## Homo sapiens SSTR2, Somatostatin receptor type 2

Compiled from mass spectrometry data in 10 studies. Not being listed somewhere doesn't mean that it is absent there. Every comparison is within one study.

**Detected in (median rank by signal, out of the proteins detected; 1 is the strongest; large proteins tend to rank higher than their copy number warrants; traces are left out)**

  hippocampus	rank 2900 of 5300 (1 study)
  perirhinal cortex	rank 2800 of 4900 (1 study)
  CA1 region of hippocampus	rank 3000 of 5300 (1 study)
  entorhinal cortex	rank 2900 of 4800 (1 study)
  double-positive cells	rank 3500 of 5800 (1 study)
  telencephalic organoids	rank 3500 of 5900 (1 study)
  prefrontal cortex	rank 4500 of 8500 (1 study)
  neurons	rank 3900 of 5800 (1 study)
  SK-N-BE(2) cells	rank 5100 of 7600 (1 study)
  COR-L24 cells	rank 5900 of 8500 (1 study)

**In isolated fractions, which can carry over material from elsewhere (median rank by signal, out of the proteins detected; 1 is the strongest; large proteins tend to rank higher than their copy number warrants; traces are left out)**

  BJAB cells, cell surface	rank 93 of 940 (1 study)
  NGP cells, plasma membrane	rank 1400 of 5500 (1 study)

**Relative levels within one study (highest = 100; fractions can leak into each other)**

  COG-LL-356h cells 100, MHH-CALL-2 cells 19, LC4-1 cells 14, PEER cells 12, down to BE-13 cells 6

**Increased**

  human KOLF2.1J iPSCs differentiated into neurons in culture | day 3 of neuronal differentiation vs undifferentiated iPSCs | quantified only in day 3 (n=5)
  human KOLF2.1J iPSCs differentiated into neurons in culture | day 7 of neuronal differentiation vs undifferentiated iPSCs | quantified only in day 7 (n=5)
  intact dorsal forebrain-enriched telencephalic organoids grown from human H9 embryonic stem cells | day 60 vs day 40 | 1.6-fold (n=3)

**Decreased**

  human NB1 neuroblastoma cells | ALKAL2 with lorlatinib vs ALKAL2 alone, 24 h | 1.5-fold (n=2)

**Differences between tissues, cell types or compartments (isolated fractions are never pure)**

  Homo sapiens | hSYN1::dTomato+ neurons vs SOX2::EGFP+ progenitors at day 60 | 1.4-fold higher (n=3)